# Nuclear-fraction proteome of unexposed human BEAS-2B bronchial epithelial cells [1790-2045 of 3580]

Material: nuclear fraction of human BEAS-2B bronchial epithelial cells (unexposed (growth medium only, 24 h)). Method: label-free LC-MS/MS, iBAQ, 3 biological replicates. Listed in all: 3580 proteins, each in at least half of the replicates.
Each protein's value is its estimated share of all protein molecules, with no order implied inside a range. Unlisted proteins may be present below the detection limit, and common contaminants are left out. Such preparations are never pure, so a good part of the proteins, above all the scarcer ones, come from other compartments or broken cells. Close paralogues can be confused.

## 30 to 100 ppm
- ATP-binding cassette sub-family F member 3 (ABCF3)
- Palmitoyl-protein thioesterase ABHD10, mitochondrial (ABHD10)  annotated in: mitochondrion
- Abl interactor 2 (ABI2)  annotated in: cytoplasm and nucleus
- BRCA1-A complex subunit Abraxas 1 (ABRAXAS1)  annotated in: nucleus
- Cytoplasmic aconitate hydratase (ACO1)  annotated in: cytoplasm and cytosol
- Acyl-coenzyme A thioesterase 8 (ACOT8)  annotated in: peroxisome
- Proteasomal ubiquitin receptor ADRM1 (ADRM1)  annotated in: cytoplasm and nucleus
- Actin filament-associated protein 1 (AFAP1)  annotated in: cytoplasm and cytoskeleton
- AF4/FMR2 family member 4 (AFF4)  annotated in: nucleus and chromosome
- Activator of 90 kDa heat shock protein ATPase homolog 1 (AHSA1)  annotated in: cytoplasm and cytosol
- Aminoacyl tRNA synthase complex-interacting multifunctional protein 2 (AIMP2)  annotated in: cytoplasm and cytosol
- Anaphase-promoting complex subunit 1 (ANAPC1)
- Anaphase-promoting complex subunit 5 (ANAPC5)  annotated in: nucleus and cytoplasm
- AP-3 complex subunit beta-1 (AP3B1)  annotated in: cytoplasmic vesicle and clathrin-coated vesicle membrane
- AP-3 complex subunit mu-1 (AP3M1)  annotated in: Golgi and cytoplasmic vesicle membrane
- Rho guanine nucleotide exchange factor 2 (ARHGEF2)  annotated in: cytoplasm and cytoskeleton
- ADP-ribosylation factor-like protein 6-interacting protein 4 (ARL6IP4)  annotated in: nucleus and nucleolus
- Beta-arrestin-2 (ARRB2)  annotated in: cytoplasm and nucleus
- Cyclic AMP-dependent transcription factor ATF-7 (ATF7)  annotated in: nucleus and nucleoplasm
- V-type proton ATPase catalytic subunit A (ATP6V1A)  annotated in: cytoplasm and cytosol
- V-type proton ATPase subunit C 1 (ATP6V1C1)  annotated in: cytoplasmic vesicle and secretory vesicle
- Aurora kinase A (AURKA)  annotated in: cytoplasm and cytoskeleton
- BRISC and BRCA1-A complex member 1 (BABAM1)  annotated in: cytoplasm and nucleus
- Protein bicaudal D homolog 2 (BICD2)  annotated in: Golgi and cytoplasm
- Ribosome biogenesis protein BMS1 homolog (BMS1)  annotated in: nucleus and nucleolus
- Bromodomain-containing protein 8 (BRD8)  annotated in: nucleus
- Ribosome biogenesis protein BRX1 homolog (BRIX1)  annotated in: nucleus and nucleolus
- Bystin (BYSL)  annotated in: cytoplasm and nucleus
- Complement C3 (C3)  annotated in: secreted and cell surface
- Chromobox protein homolog 8 (CBX8)  annotated in: nucleus
- Coiled-coil and C2 domain-containing protein 1A (CC2D1A)  annotated in: cytoplasm and nucleus
- Cyclin-C (CCNC)  annotated in: nucleus
- Cell division cycle protein 20 homolog (CDC20)  annotated in: cytoplasm and cytoskeleton
- Centromere protein F (CENPF)  annotated in: cytoplasm and perinuclear region
- Centrosomal protein of 41 kDa (CEP41)  annotated in: cytoplasm and cytoskeleton
- Craniofacial development protein 1 (CFDP1)  annotated in: chromosome and centromere
- Chromodomain-helicase-DNA-binding protein 1-like (CHD1L)  annotated in: nucleus and chromosome
- Chromodomain-helicase-DNA-binding protein 3 (CHD3)  annotated in: nucleus and pml body
- Charged multivesicular body protein 2b (CHMP2B)  annotated in: cytoplasm and cytosol
- Citron Rho-interacting kinase (CIT)  annotated in: cytoplasm
- CAP-Gly domain-containing linker protein 1 (CLIP1)  annotated in: cytoplasm and cytoskeleton
- Clathrin light chain A (CLTA)  annotated in: cytoplasmic vesicle membrane and membrane
- CCR4-NOT transcription complex subunit 3 (CNOT3)  annotated in: cytoplasm and nucleus
- COP9 signalosome complex subunit 5 (COPS5)  annotated in: cytoplasm and cytosol
- Coronin-2A (CORO2A)
- Carnitine O-palmitoyltransferase 1, liver isoform (CPT1A)  annotated in: mitochondrion
- Carnitine O-acetyltransferase (CRAT)  annotated in: endoplasmic reticulum and peroxisome
- Cartilage-associated protein (CRTAP)  annotated in: secreted and extracellular space
- CTP synthase 1 (CTPS1)  annotated in: cytoplasm and cytosol
- Cathepsin B (CTSB)  annotated in: lysosome and melanosome
- Protein CUSTOS (CUSTOS)  annotated in: nucleus
- Copper homeostasis protein cutC homolog (CUTC)  annotated in: cytoplasm and nucleus
- Cytochrome b5 (CYB5A)  annotated in: endoplasmic reticulum and microsome membrane
- Death domain-associated protein 6 (DAXX)  annotated in: cytoplasm and nucleus
- Probable ATP-dependent RNA helicase DDX41 (DDX41)  annotated in: nucleus and cytoplasm
- Probable ATP-dependent RNA helicase DDX49 (DDX49)  annotated in: nucleus and nucleolus
- ATP-dependent RNA helicase DHX33 (DHX33)  annotated in: nucleus and nucleolus
- Probable ATP-dependent RNA helicase DHX37 (DHX37)  annotated in: nucleus and nucleolus
- Dihydrolipoyllysine-residue acetyltransferase component of pyruvate dehydrogenase complex, mitochondrial (DLAT)  annotated in: mitochondrion
- Disks large homolog 1 (DLG1)  annotated in: cell membrane and basolateral cell membrane
- DnaJ homolog subfamily A member 3, mitochondrial (DNAJA3)  annotated in: mitochondrion and cytoplasm
- DnaJ homolog subfamily C member 2 (DNAJC2)  annotated in: nucleus and cytoplasm
- Deoxynucleotidyltransferase terminal-interacting protein 1 (DNTTIP1)  annotated in: nucleus
- Desmoplakin (DSP)  annotated in: cell junction and desmosome
- Dynein light chain roadblock-type 1 (DYNLRB1)  annotated in: cytoplasm and cytoskeleton
- Enoyl-CoA delta isomerase 2 (ECI2)  annotated in: mitochondrion and peroxisome
- Polycomb protein EED (EED)  annotated in: nucleus and chromosome
- Translation initiation factor eIF2B subunit delta (EIF2B4)  annotated in: cytoplasm and cytosol
- Eukaryotic initiation factor 4A-II (EIF4A2)
- Epsin-1 (EPN1)  annotated in: cytoplasm and cell membrane
- Epidermal growth factor receptor kinase substrate 8-like protein 2 (EPS8L2)  annotated in: cytoplasm and cell projection
- General transcription and DNA repair factor IIH helicase subunit XPD (ERCC2)  annotated in: nucleus and cytoplasm
- DNA excision repair protein ERCC-6-like (ERCC6L)  annotated in: chromosome and centromere
- 3'-5' exoribonuclease 1 (ERI1)  annotated in: cytoplasm and nucleus
- ESF1 homolog (ESF1)  annotated in: nucleus and nucleolus
- Exocyst complex component 2 (EXOC2)  annotated in: midbody and midbody ring
- Exocyst complex component 4 (EXOC4)  annotated in: midbody and midbody ring
- Exocyst complex component 7 (EXOC7)  annotated in: cytoplasm and cytosol
- Protein phosphatase EYA3 (EYA3)  annotated in: cytoplasm and nucleus
- FAS-associated factor 1 (FAF1)  annotated in: nucleus
- Protein FAM98A (FAM98A)
- Fanconi anemia group D2 protein (FANCD2)  annotated in: nucleus
- F-box/LRR-repeat protein 18 (FBXL18)
- Farnesyl pyrophosphate synthase (FDPS)  annotated in: cytoplasm
- Four and a half LIM domains protein 2 (FHL2)  annotated in: cytoplasm and nucleus
- FH1/FH2 domain-containing protein 1 (FHOD1)  annotated in: cytoplasm and cytoskeleton
- Flotillin-2 (FLOT2)  annotated in: cell membrane and membrane
- Ferritin heavy chain (FTH1)  annotated in: cytoplasm and lysosome
- Ferritin light chain (FTL)  annotated in: cytoplasmic vesicle and autophagosome
- RNA-binding protein FXR2 (FXR2)  annotated in: cytoplasm and cytoplasmic ribonucleoprotein granule
- Transcriptional repressor p66-beta (GATAD2B)  annotated in: nucleus and chromosome
- Gem-associated protein 5 (GEMIN5)  annotated in: nucleus and nucleoplasm
- Glucocorticoid modulatory element-binding protein 1 (GMEB1)  annotated in: nucleus and cytoplasm
- Guanine nucleotide-binding protein subunit alpha-11 (GNA11)  annotated in: cell membrane and cytoplasm
- GPI-anchor transamidase component GPAA1 (GPAA1)  annotated in: endoplasmic reticulum
- G patch domain-containing protein 4 (GPATCH4)
- Glycerol-3-phosphate dehydrogenase, mitochondrial (GPD2)  annotated in: mitochondrion
- Phospholipid hydroperoxide glutathione peroxidase GPX4 (GPX4)  annotated in: mitochondrion and cytoplasm
- Eukaryotic peptide chain release factor GTP-binding subunit ERF3A (GSPT1)
- General transcription factor IIH subunit 1 (GTF2H1)  annotated in: nucleus
- Protein deacetylase HDAC6 (HDAC6)  annotated in: cytoplasm and cytoskeleton
- Heat shock 70 kDa protein 14 (HSPA14)  annotated in: cytoplasm and cytosol
- 2-hydroxyacyl-CoA lyase 2 (ILVBL)  annotated in: endoplasmic reticulum
- Integrator complex subunit 11 (INTS11)  annotated in: nucleus and cytoplasm
- Integrator complex subunit 5 (INTS5)  annotated in: nucleus and cytoplasm
- Bifunctional arginine demethylase and lysyl-hydroxylase JMJD6 (JMJD6)  annotated in: nucleus and nucleoplasm
- Lysine-specific demethylase 3B (KDM3B)  annotated in: nucleus
- Kinesin-like protein KIF15 (KIF15)  annotated in: cytoplasm and cytoskeleton
- Kinesin-like protein KIF20B (KIF20B)  annotated in: nucleus and cytoplasm
- Kinesin light chain 1 (KLC1)  annotated in: cell projection and growth cone
- Serine beta-lactamase-like protein LACTB, mitochondrial (LACTB)  annotated in: mitochondrion
- Lysosome-associated membrane glycoprotein 2 (LAMP2)  annotated in: lysosome and endosome membrane
- La-related protein 4 (LARP4)  annotated in: cytoplasm and stress granule
- Low density lipoprotein receptor adapter protein 1 (LDLRAP1)  annotated in: cytoplasm
- Cation-dependent mannose-6-phosphate receptor (M6PR)  annotated in: lysosome
- Microtubule-actin cross-linking factor 1, isoforms 1/2/3/4/5 (MACF1)  annotated in: cytoplasm and cytoskeleton
- Microtubule-associated protein 1S (MAP1S)  annotated in: nucleus and cytoplasm
- MAP7 domain-containing protein 1 (MAP7D1)  annotated in: cytoplasm and cytoskeleton
- Methyl-CpG-binding domain protein 2 (MBD2)  annotated in: nucleus and chromosome
- Chromatin modification-related protein MEAF6 (MEAF6)  annotated in: nucleus and nucleolus
- Mediator of RNA polymerase II transcription subunit 12 (MED12)  annotated in: nucleus
- Mediator of RNA polymerase II transcription subunit 14 (MED14)  annotated in: nucleus
- Mediator of RNA polymerase II transcription subunit 19 (MED19)  annotated in: nucleus
- Mediator of RNA polymerase II transcription subunit 22 (MED22)  annotated in: nucleus
- Alpha-1,3-mannosyl-glycoprotein 2-beta-N-acetylglucosaminyltransferase (MGAT1)  annotated in: Golgi and cytoplasm
- Mitotic deacetylase-associated SANT domain protein (MIDEAS)  annotated in: nucleus
- Max-like protein X (MLX)  annotated in: cytoplasm and nucleus
- ER membrane protein complex subunit 5 (MMGT1)  annotated in: endoplasmic reticulum and Golgi
- Multiple myeloma tumor-associated protein 2 (MMTAG2)
- Helicase MOV-10 (MOV10)  annotated in: cytoplasm and p-body
- Large ribosomal subunit protein bL21m (MRPL21)  annotated in: mitochondrion
- Large ribosomal subunit protein mL38 (MRPL38)  annotated in: mitochondrion
- Large ribosomal subunit protein mL44 (MRPL44)  annotated in: mitochondrion
- NADH-ubiquinone oxidoreductase chain 4 (MT-ND4)  annotated in: mitochondrion
- NADH-ubiquinone oxidoreductase chain 5 (MT-ND5)  annotated in: mitochondrion
- Mitochondrial carrier homolog 2 (MTCH2)  annotated in: mitochondrion
- N-alpha-acetyltransferase 25, NatB auxiliary subunit (NAA25)  annotated in: cytoplasm
- SOSS complex subunit B1 (NABP2)  annotated in: nucleus
- Nuclear cap-binding protein subunit 3 (NCBP3)  annotated in: nucleus and cytoplasm
- Nuclear receptor corepressor 1 (NCOR1)  annotated in: nucleus
- NADH dehydrogenase [ubiquinone] 1 alpha subcomplex subunit 10, mitochondrial (NDUFA10)  annotated in: mitochondrion
- Cytochrome c oxidase subunit NDUFA4 (NDUFA4)  annotated in: mitochondrion
- Merlin (NF2)  annotated in: cell projection and filopodium membrane
- NF-kappa-B-repressing factor (NKRF)  annotated in: nucleus and nucleolus
- Nicotinamide/nicotinic acid mononucleotide adenylyltransferase 1 (NMNAT1)  annotated in: nucleus
- Nucleolar complex protein 3 homolog (NOC3L)  annotated in: nucleus and nucleolus
- Nucleolar protein 4-like (NOL4L)
- Nucleolar protein 6 (NOL6)  annotated in: nucleus and nucleolus
- Nucleolar MIF4G domain-containing protein 1 (NOM1)  annotated in: nucleus and nucleolus
- GTPase NRas (NRAS)  annotated in: cell membrane and Golgi
- Ribosome biogenesis protein NSA2 homolog (NSA2)  annotated in: nucleus and nucleolus
- Vesicle-fusing ATPase (NSF)  annotated in: cytoplasm
- Non-structural maintenance of chromosomes element 1 homolog (NSMCE1)  annotated in: nucleus and chromosome
- Non-structural maintenance of chromosomes element 4 homolog A (NSMCE4A)  annotated in: nucleus and chromosome
- Nuclear transport factor 2 (NUTF2)  annotated in: cytoplasm and cytosol
- NTF2-related export protein 1 (NXT1)  annotated in: nucleus and cytoplasm
- 2-oxoglutarate dehydrogenase complex component E1 (OGDH)  annotated in: mitochondrion and nucleus
- Succinyl-CoA:3-ketoacid coenzyme A transferase 1, mitochondrial (OXCT1)  annotated in: mitochondrion
- Prolyl 3-hydroxylase 3 (P3H3)  annotated in: endoplasmic reticulum
- Serine/threonine-protein kinase PAK 4 (PAK4)  annotated in: cytoplasm
- Poly(A) polymerase alpha (PAPOLA)  annotated in: cytoplasm and nucleus
- PAX3- and PAX7-binding protein 1 (PAXBP1)  annotated in: nucleus
- PCI domain-containing protein 2 (PCID2)  annotated in: cytoplasm and nucleus
- mRNA (2'-O-methyladenosine-N(6)-)-methyltransferase (PCIF1)  annotated in: nucleus
- Pyruvate dehydrogenase E1 component subunit beta, mitochondrial (PDHB)  annotated in: mitochondrion
- Serine/threonine-protein phosphatase PGAM5, mitochondrial (PGAM5)  annotated in: mitochondrion
- Lysine-specific demethylase PHF2 (PHF2)  annotated in: nucleus and nucleolus
- Pleckstrin homology-like domain family B member 2 (PHLDB2)  annotated in: cytoplasm and cell cortex
- Peptidyl-prolyl cis-trans isomerase NIMA-interacting 1 (PIN1)  annotated in: nucleus and cytoplasm
- Mitochondrial-processing peptidase subunit beta (PMPCB)  annotated in: mitochondrion
- Protein O-glucosyltransferase 2 (POGLUT2)  annotated in: endoplasmic reticulum
- DNA polymerase alpha catalytic subunit (POLA1)  annotated in: nucleus and cytoplasm
- Ribonuclease P protein subunit p29 (POP4)  annotated in: nucleus and nucleolus
- Serine/threonine-protein phosphatase 2A 56 kDa regulatory subunit delta isoform (PPP2R5D)  annotated in: cytoplasm and nucleus
- Thioredoxin-dependent peroxide reductase, mitochondrial (PRDX3)  annotated in: mitochondrion and cytoplasm
- DNA primase small subunit (PRIM1)
- Protein PRRC2C (PRRC2C)  annotated in: cytoplasm and stress granule
- Phosphoserine aminotransferase (PSAT1)
- Proteasome subunit alpha type-1 (PSMA1)  annotated in: cytoplasm and nucleus
- Proteasome subunit alpha type-2 (PSMA2)  annotated in: cytoplasm and nucleus
- 26S proteasome regulatory subunit 10B (PSMC6)  annotated in: cytoplasm and nucleus
- 26S proteasome non-ATPase regulatory subunit 1 (PSMD1)
- Proteasome inhibitor PI31 subunit (PSMF1)  annotated in: cytoplasm and endoplasmic reticulum
- Serine/threonine-protein phosphatase 2A activator (PTPA)  annotated in: cytoplasm and nucleus
- Tyrosine-protein phosphatase non-receptor type 2 (PTPN2)  annotated in: endoplasmic reticulum and nucleus
- Transcriptional regulator protein Pur-beta (PURB)  annotated in: nucleus
- Pyrroline-5-carboxylate reductase 2 (PYCR2)  annotated in: cytoplasm and mitochondrion
- Glycogen phosphorylase, liver form (PYGL)  annotated in: cytoplasm and cytosol
- Uncharacterized protein FLJ45252 (Q6ZSR9)
- Glutamine and serine-rich protein 1 (QSER1)  annotated in: chromosome
- Ras-related protein Rab-5B (RAB5B)  annotated in: cell membrane and early endosome membrane
- E3 ubiquitin-protein ligase RAD18 (RAD18)  annotated in: nucleus and cytoplasm
- Probable RNA-binding protein 19 (RBM19)  annotated in: nucleus and nucleolus
- Pre-mRNA-splicing factor RBM22 (RBM22)  annotated in: nucleus and cytoplasm
- RNA-binding protein 28 (RBM28)  annotated in: nucleus and nucleolus
- RNA 3'-terminal phosphate cyclase-like protein (RCL1)  annotated in: nucleus and nucleolus
- Retinol dehydrogenase 11 (RDH11)  annotated in: endoplasmic reticulum
- Receptor expression-enhancing protein 5 (REEP5)  annotated in: endoplasmic reticulum and sarcoplasmic reticulum membrane
- Rho-associated protein kinase 2 (ROCK2)  annotated in: cytoplasm and cell membrane
- Replication protein A 14 kDa subunit (RPA3)  annotated in: nucleus
- Large ribosomal subunit protein eL30 (RPL30)  annotated in: cytoplasm
- Ribosomal protein uL30-like (RPL7L1)
- Small ribosomal subunit protein uS19 (RPS15)  annotated in: cytoplasm
- RNA 3'-terminal phosphate cyclase (RTCA)  annotated in: nucleus and nucleoplasm
- RNA transcription, translation and transport factor protein (RTRAF)  annotated in: nucleus and cytoplasm
- SAP30-binding protein (SAP30BP)  annotated in: nucleus
- N-terminal kinase-like protein (SCYL1)  annotated in: cytoplasm and cytoskeleton
- Histone-lysine N-methyltransferase SETD1A (SETD1A)  annotated in: nucleus and chromosome
- SH3 domain-binding protein 1 (SH3BP1/BARGIN)  annotated in: cell projection and cell junction
- SHC SH2 domain-binding protein 1 (SHCBP1)  annotated in: midbody and cytoplasm
- ADP/ATP translocase 1 (SLC25A4)  annotated in: mitochondrion and membrane
- Pre-mRNA-splicing factor SLU7 (SLU7)  annotated in: nucleus and cytoplasm
- Survival of motor neuron-related-splicing factor 30 (SMNDC1)  annotated in: nucleus and cajal body
- Sorting nexin-1 (SNX1)  annotated in: endosome membrane and Golgi
- Sorting nexin-5 (SNX5)  annotated in: endosome and early endosome
- Spartin (SPART)  annotated in: cytoplasm and midbody
- Cytospin-A (SPECC1L)  annotated in: cytoplasm and cytoskeleton
- 28S rRNA (uridine-N(3))-methyltransferase (SPOUT1)  annotated in: cytoplasm and cytoskeleton
- Signal recognition particle receptor subunit alpha (SRPRA)  annotated in: endoplasmic reticulum
- Serine/arginine repetitive matrix protein 1 (SRRM1)  annotated in: nucleus
- Signal transducer and activator of transcription 3 (STAT3)  annotated in: cytoplasm and nucleus
- Serine/threonine-protein kinase 10 (STK10)  annotated in: cell membrane
- Transforming acidic coiled-coil-containing protein 1 (TACC1)  annotated in: cytoplasm and nucleus
- Translational activator of cytochrome c oxidase 1 (TACO1)  annotated in: mitochondrion
- Transcription initiation factor TFIID subunit 5 (TAF5)  annotated in: nucleus
- Serine/threonine-protein kinase TAO3 (TAOK3)  annotated in: cytoplasm and cell membrane
- TATA-box-binding protein (TBP/TBPL2)  annotated in: nucleus
- THUMP domain-containing protein 1 (THUMPD1)
- Transmembrane emp24 domain-containing protein 5 (TMED5)  annotated in: endoplasmic reticulum and Golgi
- Tropomodulin-3 (TMOD3)  annotated in: cytoplasm and cytoskeleton
- Tumor necrosis factor alpha-induced protein 8-like protein 3 (TNFAIP8L3)  annotated in: cytoplasm and cell membrane
- E3 ubiquitin-protein ligase TRIM33 (TRIM33)  annotated in: nucleus
- TRIO and F-actin-binding protein (TRIOBP)  annotated in: nucleus and cytoplasm
- Transformation/transcription domain-associated protein (TRRAP)  annotated in: nucleus
- Tumor susceptibility gene 101 protein (TSG101)  annotated in: cytoplasm and early endosome membrane
- Translin-associated protein X (TSNAX)  annotated in: cytoplasm and perinuclear region
- Testis-specific Y-encoded-like protein 1 (TSPYL1)  annotated in: nucleus and nucleolus
- Pre-rRNA-processing protein TSR1 homolog (TSR1)  annotated in: nucleus and nucleolus
- Thioredoxin reductase 1, cytoplasmic (TXNRD1)  annotated in: cytoplasm and nucleus
- BRCA1-A complex subunit RAP80 (UIMC1)  annotated in: nucleus
- Ubiquitin carboxyl-terminal hydrolase 1 (USP1)  annotated in: nucleus
- Ubiquitin carboxyl-terminal hydrolase 5 (USP5)  annotated in: cytoplasm and stress granule
- U3 small nucleolar RNA-associated protein 14 homolog A (UTP14A)  annotated in: nucleus and nucleolus
- Vesicle-associated membrane protein 7 (VAMP7)  annotated in: cytoplasmic vesicle and secretory vesicle membrane
- Vacuolar protein sorting-associated protein 28 homolog (VPS28)  annotated in: cell membrane and late endosome membrane
- WD repeat-containing protein 43 (WDR43)  annotated in: nucleus and nucleolus
- WD repeat-containing protein 75 (WDR75)  annotated in: nucleus and nucleolus
- DNA repair protein complementing XP-C cells (XPC)  annotated in: nucleus and chromosome
- Exportin-5 (XPO5)  annotated in: nucleus and cytoplasm
- Tyrosine--tRNA ligase, mitochondrial (YARS2)  annotated in: mitochondrion
- 3'-5' RNA helicase YTHDC2 (YTHDC2)  annotated in: cytoplasm and perinuclear region
- Zinc finger CCHC domain-containing protein 9 (ZCCHC9)  annotated in: nucleus and nucleolus
- Zinc finger FYVE domain-containing protein 21 (ZFYVE21)  annotated in: cell junction and focal adhesion
- Zinc fingers and homeoboxes protein 3 (ZHX3)  annotated in: nucleus
- Zinc finger MYM-type protein 4 (ZMYM4)
- Zinc finger protein 217 (ZNF217)  annotated in: nucleus